**AL2 (PHD finger protein ALFIN-LIKE 2), Arabidopsis thaliana [Q9SRM4]**

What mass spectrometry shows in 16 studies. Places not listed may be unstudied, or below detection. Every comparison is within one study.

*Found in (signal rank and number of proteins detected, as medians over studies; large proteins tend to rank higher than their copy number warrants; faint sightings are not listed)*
seedling; #2900 of 5800 (5 studies, 1100 to 4100)
seed; #3600 of 7800 (1 study)
whole plant; #4300 of 10000 (1 study)
root; #4400 of 7600 (3 studies, 3200 to 4500)

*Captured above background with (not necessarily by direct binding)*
MKK2-TurboID pull-down vs TurboID alone, in streptavidin-enriched biotinylated proteins from aerial parts of estradiol-induced transgenic Arabidopsis thaliana plants: 4.3x (n=3)
TRB3-GFP pull-down vs EDS1-GFP background control, in anti-GFP pull-downs from nuclei-enriched extracts of leaves of transgenic Arabidopsis thaliana plants: 2.6x (n=3)
CASP1-TurboID vs plasma membrane TurboID (SYP122), in streptavidin pull-downs from roots of Arabidopsis thaliana seedlings fed biotin: quantified only in CASP1-TurboID (n=3)
GBPL3-TurboID-3HA pull-down vs wild-type control pull-down, in streptavidin pull-downs from biotin-treated 7-day-old Arabidopsis thaliana seedlings: quantified only in GBPL3 bait (n=2)
histone H2B-TurboID pull-down vs nuclear TurboID-YFP control, in biotin-labelled streptavidin pull-downs from transgenic Arabidopsis thaliana seedlings expressing nuclear TurboID-YFP: 7.3x (n=3)
CHR4 pull-down vs YFP alone, in GFP-trap pull-downs from nuclei of Arabidopsis thaliana shoot tissue: 5.2x (n=3)

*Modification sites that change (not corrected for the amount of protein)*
K227 ubiquitination (K-ε-GG) (Q9SRM4): dexamethasone (10 µM, 6 h, VND7 induction) vs mock, in VND7-VP16-GR line, in 10-day-old Arabidopsis thaliana seedlings: 1.7x higher (n=4)
K232 ubiquitination (K-ε-GG) (Q9SRM4): dexamethasone (10 µM, 6 h, VND7 induction) vs mock, in VND7-VP16-GR line, in 10-day-old Arabidopsis thaliana seedlings: 2.3x higher (n=4)